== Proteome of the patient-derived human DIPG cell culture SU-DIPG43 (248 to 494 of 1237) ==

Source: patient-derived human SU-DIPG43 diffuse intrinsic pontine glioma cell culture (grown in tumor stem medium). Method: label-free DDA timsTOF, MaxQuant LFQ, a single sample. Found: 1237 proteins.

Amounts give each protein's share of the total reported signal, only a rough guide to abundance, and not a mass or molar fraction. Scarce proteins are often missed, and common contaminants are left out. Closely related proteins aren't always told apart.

Rank	Gene	Name	Amount (%)
248	MTHFD1	C-1-tetrahydrofolate synthase, cytoplasmic	0.059
249	SEPTIN2	Septin-2	0.059
250	RPS25	Small ribosomal subunit protein eS25	0.059
251	ANXA5	Annexin A5	0.059
252	RPS15A	Small ribosomal subunit protein uS8	0.059
253	CTSD	Cathepsin D	0.058
254	VPS29	Vacuolar protein sorting-associated protein 29	0.058
255	NUDT21	Cleavage and polyadenylation specificity factor subunit 5	0.058
256	HLA-A	HLA class I histocompatibility antigen, A alpha chain	0.057
257	FASN	Fatty acid synthase	0.057
258	RPL10	Large ribosomal subunit protein uL16	0.056
259	RPL8	Large ribosomal subunit protein uL2	0.056
260	RPS13	Small ribosomal subunit protein uS15	0.056
261	CLIC1	Chloride intracellular channel protein 1	0.056
262	SUB1	Activated RNA polymerase II transcriptional coactivator p15	0.056
263	ATP5F1C	ATP synthase F(1) complex subunit gamma, mitochondrial	0.055
264	SNRPF	Small nuclear ribonucleoprotein F	0.055
265	RPL22	Large ribosomal subunit protein eL22	0.054
266	ILVBL	2-hydroxyacyl-CoA lyase 2	0.054
267	XRCC5	X-ray repair cross-complementing protein 5	0.054
268	UQCRFS1	Cytochrome b-c1 complex subunit Rieske, mitochondrial	0.054
269	MAPRE1	Microtubule-associated protein RP/EB family member 1	0.054
270	COX6B1	Cytochrome c oxidase subunit 6B1	0.053
271	FN1	Fibronectin	0.053
272	EEF1A2	Elongation factor 1-alpha 2	0.052
273	ILF2	Interleukin enhancer-binding factor 2	0.052
274	KPNA2	Importin subunit alpha-1	0.052
275	TRMT112	Multifunctional methyltransferase subunit TRM112-like protein	0.051
276	DDX3X	ATP-dependent RNA helicase DDX3X	0.051
277	RPS20	Small ribosomal subunit protein uS10	0.051
278	VDAC3	Non-selective voltage-gated ion channel VDAC3	0.051
279	AHCY	Adenosylhomocysteinase	0.051
280	YWHAZ	14-3-3 protein zeta/delta	0.051
281	RPS8	Small ribosomal subunit protein eS8	0.051
282	MCM7	DNA replication licensing factor MCM7	0.05
283	RPL18A	Large ribosomal subunit protein eL20	0.05
284	CCT5	T-complex protein 1 subunit epsilon	0.05
285	UBQLN4	Ubiquilin-4	0.05
286	HADH	Hydroxyacyl-coenzyme A dehydrogenase, mitochondrial	0.049
287	PAFAH1B3	Platelet-activating factor acetylhydrolase IB subunit alpha1	0.049
288	AGRN	Agrin	0.049
289	CBX3	Chromobox protein homolog 3	0.049
290	GDI1	Rab GDP dissociation inhibitor alpha	0.048
291	RPS3	Small ribosomal subunit protein uS3	0.048
292	RPS3A	Small ribosomal subunit protein eS1	0.048
293	HSPA4L	Heat shock 70 kDa protein 4L	0.048
294	YWHAE	14-3-3 protein epsilon	0.048
295	SEC22B	Vesicle-trafficking protein SEC22b	0.048
296	DEK	Protein DEK	0.048
297	RAC1	Ras-related C3 botulinum toxin substrate 1	0.047
298	RPL19	Large ribosomal subunit protein eL19	0.047
299	PTBP1	Polypyrimidine tract-binding protein 1	0.047
300	LBR	Delta(14)-sterol reductase LBR	0.046
301	HNRNPH1	Heterogeneous nuclear ribonucleoprotein H	0.046
302	IGFBP3	Insulin-like growth factor-binding protein 3	0.046
303	LMNB1	Lamin-B1	0.046
304	SCRN1	Secernin-1	0.046
305	DLD	Dihydrolipoyl dehydrogenase, mitochondrial	0.046
306	SRSF4	Serine/arginine-rich splicing factor 4	0.046
307	ITGB1	Integrin beta-1	0.046
308	DPYSL2	Dihydropyrimidinase-related protein 2	0.046
309	THBS1	Thrombospondin-1	0.045
310	EEF1D	Elongation factor 1-delta	0.045
311	LNPK	Endoplasmic reticulum junction formation protein lunapark	0.045
312	SRRM2	Serine/arginine repetitive matrix protein 2	0.045
313	HIBADH	3-hydroxyisobutyrate dehydrogenase, mitochondrial	0.045
314	VCP	Transitional endoplasmic reticulum ATPase	0.045
315	MTA2	Metastasis-associated protein MTA2	0.044
316	HSD17B4	Peroxisomal multifunctional enzyme type 2	0.044
317	ELAVL1	ELAV-like protein 1	0.044
318	RALB	Ras-related protein Ral-B	0.044
319	DDX21	Nucleolar RNA helicase 2	0.044
320	STIP1	Stress-induced-phosphoprotein 1	0.043
321	RAB10	Ras-related protein Rab-10	0.042
322	RPLP0/RPLP0P6	Large ribosomal subunit protein uL10	0.042
323	MFGE8	Lactadherin	0.042
324	MSN	Moesin	0.042
325	PAFAH1B2	Platelet-activating factor acetylhydrolase IB subunit alpha2	0.042
326	FBL	rRNA 2'-O-methyltransferase fibrillarin	0.042
327	C1QBP	Complement component 1 Q subcomponent-binding protein, mitochondrial	0.041
328	CCT6A	T-complex protein 1 subunit zeta	0.041
329	EIF4A1	Eukaryotic initiation factor 4A-I	0.041
330	HINT1	Adenosine 5'-monophosphoramidase HINT1	0.041
331	TECR	Very-long-chain enoyl-CoA reductase	0.041
332	GTF2I	General transcription factor II-I	0.041
333	DDX46	Probable ATP-dependent RNA helicase DDX46	0.041
334	PABPC1	Polyadenylate-binding protein 1	0.041
335	RPS24	Small ribosomal subunit protein eS24	0.04
336	CYC1	Cytochrome c1, heme protein, mitochondrial	0.04
337	DDT/DDTL	D-dopachrome decarboxylase	0.04
338	CHD4	Chromodomain-helicase-DNA-binding protein 4	0.04
339	PLCG1	1-phosphatidylinositol 4,5-bisphosphate phosphodiesterase gamma-1	0.04
340	GSN	Gelsolin	0.04
341	PAK2	Serine/threonine-protein kinase PAK 2	0.04
342	COX5A	Cytochrome c oxidase subunit 5A, mitochondrial	0.04
343	MTCH2	Mitochondrial carrier homolog 2	0.04
344	RPL13A	Large ribosomal subunit protein uL13	0.04
345	SET/SETSIP	Protein SET	0.039
346	HSPA1B/HSPA1A	Heat shock 70 kDa protein 1B	0.039
347	RPS27	Small ribosomal subunit protein eS27	0.039
348	GAR1	H/ACA ribonucleoprotein complex subunit 1	0.039
349	RPS23	Small ribosomal subunit protein uS12	0.039
350	SNRPD3	Small nuclear ribonucleoprotein Sm D3	0.039
351	RPL14	Large ribosomal subunit protein eL14	0.039
352	KPNB1	Importin subunit beta-1	0.039
353	TFRC	Transferrin receptor protein 1	0.038
354	CCT2	T-complex protein 1 subunit beta	0.038
355	SAFB	Scaffold attachment factor B1	0.038
356	PMVK	Phosphomevalonate kinase	0.038
357	ANP32E	Acidic leucine-rich nuclear phosphoprotein 32 family member E	0.038
358	GNS	N-acetylglucosamine-6-sulfatase	0.038
359	HNRNPDL	Heterogeneous nuclear ribonucleoprotein D-like	0.038
360	TAF15	TATA-binding protein-associated factor 2N	0.038
361	RAB1A	Ras-related protein Rab-1A	0.038
362	CBX8	Chromobox protein homolog 8	0.038
363	UQCRC2	Cytochrome b-c1 complex subunit 2, mitochondrial	0.037
364	ECH1	Delta(3,5)-Delta(2,4)-dienoyl-CoA isomerase, mitochondrial	0.037
365	PPP2R1A	Serine/threonine-protein phosphatase 2A 65 kDa regulatory subunit A alpha isoform	0.037
366	SNRPA	U1 small nuclear ribonucleoprotein A	0.037
367	MGST3	Glutathione S-transferase 3, mitochondrial	0.037
368	VARS1	Valine--tRNA ligase	0.037
369	RBM39	RNA-binding protein 39	0.036
370	TXNDC5	Thioredoxin domain-containing protein 5	0.036
371	DNAJB1	DnaJ homolog subfamily B member 1	0.036
372	UBA1	Ubiquitin-like modifier-activating enzyme 1	0.036
373	CAT	Catalase	0.036
374	DDX5	Probable ATP-dependent RNA helicase DDX5	0.036
375	HDGFL2	Hepatoma-derived growth factor-related protein 2	0.036
376	APEX1	DNA repair nuclease/redox regulator APEX1	0.036
377	BANF1	Barrier-to-autointegration factor	0.035
378	PHGDH	D-3-phosphoglycerate dehydrogenase	0.035
379	PGD	6-phosphogluconate dehydrogenase, decarboxylating	0.035
380	EEF1B2	Elongation factor 1-beta	0.035
381	PCNA	Proliferating cell nuclear antigen	0.035
382	UBE2I	SUMO-conjugating enzyme UBC9	0.035
383	RBM14	RNA-binding protein 14	0.034
384	MCM5	DNA replication licensing factor MCM5	0.034
385	CALR	Calreticulin	0.034
386	VAT1	Synaptic vesicle membrane protein VAT-1 homolog	0.034
387	MYH9	Myosin-9	0.034
388	LAP3	Cytosol aminopeptidase	0.034
389	TAPBP	Tapasin	0.034
390	RAB5C	Ras-related protein Rab-5C	0.034
391	PLOD3	Multifunctional procollagen lysine hydroxylase and glycosyltransferase LH3	0.034
392	NME2/NME2P1	Nucleoside diphosphate kinase B	0.034
393	FLOT2	Flotillin-2	0.033
394	ESD	S-formylglutathione hydrolase	0.033
395	PRCP	Lysosomal Pro-X carboxypeptidase	0.033
396	ZYX	Zyxin	0.033
397	CSNK2B	Casein kinase II subunit beta	0.033
398	FABP7	Fatty acid-binding protein, brain	0.033
399	FTL	Ferritin light chain	0.032
400	PFDN2	Prefoldin subunit 2	0.032
401	SRSF5	Serine/arginine-rich splicing factor 5	0.032
402	ALDH7A1	Alpha-aminoadipic semialdehyde dehydrogenase	0.032
403	MRPL15	Large ribosomal subunit protein uL15m	0.032
404	HNRNPA0	Heterogeneous nuclear ribonucleoprotein A0	0.032
405	RNPS1	RNA-binding protein with serine-rich domain 1	0.032
406	PSMD7	26S proteasome non-ATPase regulatory subunit 7	0.032
407	PNN	Pinin	0.031
408	EIF4H	Eukaryotic translation initiation factor 4H	0.031
409	EMD	Emerin	0.031
410	RPS9	Small ribosomal subunit protein uS4	0.031
411	F10	Coagulation factor X	0.031
412	GBA1	Lysosomal acid glucosylceramidase	0.031
413	MAP1B	Microtubule-associated protein 1B	0.031
414	MARCKS	Myristoylated alanine-rich C-kinase substrate	0.031
415	FKBP10	Peptidyl-prolyl cis-trans isomerase FKBP10	0.031
416	SMU1	WD40 repeat-containing protein SMU1	0.031
417	SARNP	SAP domain-containing ribonucleoprotein	0.031
418	SND1	Staphylococcal nuclease domain-containing protein 1	0.03
419	TUFM	Elongation factor Tu, mitochondrial	0.03
420	LGALS3	Galectin-3	0.03
421	PYCR1	Pyrroline-5-carboxylate reductase 1, mitochondrial	0.03
422	SLC3A2	Amino acid transporter heavy chain SLC3A2	0.03
423	LAMTOR3	Ragulator complex protein LAMTOR3	0.03
424	ATIC	Bifunctional purine biosynthesis protein ATIC	0.03
425	JPT1	Jupiter microtubule associated homolog 1	0.03
426	POLDIP3	Polymerase delta-interacting protein 3	0.029
427	APP	Amyloid-beta precursor protein	0.029
428	MRPL12	Large ribosomal subunit protein bL12m	0.029
429	TSPO	Translocator protein	0.029
430	ACADVL	Very long-chain specific acyl-CoA dehydrogenase, mitochondrial	0.029
431	CERS2	Ceramide synthase 2	0.029
432	MLLT11	Protein AF1q	0.029
433	FKBP3	Peptidyl-prolyl cis-trans isomerase FKBP3	0.029
434	ACAT2	Acetyl-CoA acetyltransferase, cytosolic	0.028
435	CCAR2	Cell cycle and apoptosis regulator protein 2	0.028
436	MAT2B	Methionine adenosyltransferase 2 subunit beta	0.028
437	CSNK2A1/CSNK2A3	Casein kinase II subunit alpha	0.028
438	NFIB	Nuclear factor 1 B-type	0.028
439	ABCD3	ATP-binding cassette sub-family D member 3	0.028
440	FDXR	NADPH:adrenodoxin oxidoreductase, mitochondrial	0.028
441	COX4I1	Cytochrome c oxidase subunit 4 isoform 1, mitochondrial	0.028
442	PAICS	Bifunctional phosphoribosylaminoimidazole carboxylase/phosphoribosylaminoimidazole succinocarboxamide synthetase	0.028
443	ETFA	Electron transfer flavoprotein subunit alpha, mitochondrial	0.028
444	RAVER1	Ribonucleoprotein PTB-binding 1	0.028
445	PRDX3	Thioredoxin-dependent peroxide reductase, mitochondrial	0.028
446	IARS2	Isoleucine--tRNA ligase, mitochondrial	0.028
447	CRMP1	Dihydropyrimidinase-related protein 1	0.028
448	SQSTM1	Sequestosome-1	0.028
449	ETFB	Electron transfer flavoprotein subunit beta	0.028
450	PBXIP1	Pre-B-cell leukemia transcription factor-interacting protein 1	0.027
451	GET3	ATPase GET3	0.027
452	FUBP1	Far upstream element-binding protein 1	0.027
453	ACLY	ATP-citrate synthase	0.027
454	PPP1CB	Serine/threonine-protein phosphatase PP1-beta catalytic subunit	0.027
455	SMARCA5	SWI/SNF-related matrix-associated actin-dependent regulator of chromatin subfamily A member 5	0.027
456	CAMK2D	Calcium/calmodulin-dependent protein kinase type II subunit delta	0.026
457	SNRPG/SNRPGP15	Small nuclear ribonucleoprotein G	0.026
458	DLAT	Dihydrolipoyllysine-residue acetyltransferase component of pyruvate dehydrogenase complex, mitochondrial	0.026
459	HSDL2	Hydroxysteroid dehydrogenase-like protein 2	0.026
460	SUPT16H	FACT complex subunit SPT16	0.026
461	MAP2	Microtubule-associated protein 2	0.026
462	RPL30	Large ribosomal subunit protein eL30	0.026
463	SNRPN/SNRPB	Small nuclear ribonucleoprotein-associated protein N	0.026
464	LRRC47	Leucine-rich repeat-containing protein 47	0.026
465	ATAD3A	ATPase family AAA domain-containing protein 3A	0.026
466	FTH1	Ferritin heavy chain	0.026
467	EIF3F	Eukaryotic translation initiation factor 3 subunit F	0.026
468	TARDBP	TAR DNA-binding protein 43	0.025
469	SEPTIN9	Septin-9	0.025
470	PPIF	Peptidyl-prolyl cis-trans isomerase F, mitochondrial	0.025
471	SRI	Sorcin	0.025
472	TXN	Thioredoxin	0.025
473	ANP32A	Acidic leucine-rich nuclear phosphoprotein 32 family member A	0.025
474	PSMC3	26S proteasome regulatory subunit 6A	0.025
475	UBE2V1	Ubiquitin-conjugating enzyme E2 variant 1	0.025
476	BLVRA	Biliverdin reductase A	0.025
477	PTPRZ1	Receptor-type tyrosine-protein phosphatase zeta	0.025
478	CRYAB	Alpha-crystallin B chain	0.025
479	ACTR1A	Alpha-centractin	0.025
480	ALDH3A2	Aldehyde dehydrogenase family 3 member A2	0.025
481	WBP11	WW domain-binding protein 11	0.025
482	MRPL39	Large ribosomal subunit protein mL39	0.024
483	ATP5ME	ATP synthase F(0) complex subunit e, mitochondrial	0.024
484	CCT8	T-complex protein 1 subunit theta	0.024
485	IDH1	Isocitrate dehydrogenase [NADP] cytoplasmic	0.024
486	SCCPDH	Saccharopine dehydrogenase-like oxidoreductase	0.024
487	GATD3	Glutamine amidotransferase-like class 1 domain-containing protein 3, mitochondrial	0.024
488	RPA3	Replication protein A 14 kDa subunit	0.024
489	MRPL41	Large ribosomal subunit protein mL41	0.024
490	GLDC	Glycine dehydrogenase (decarboxylating), mitochondrial	0.024
491	GLUD1	Glutamate dehydrogenase 1, mitochondrial	0.024
492	LEMD2	LEM domain-containing protein 2	0.024
493	RTN4	Reticulon-4	0.024
494	AK2	Adenylate kinase 2, mitochondrial	0.024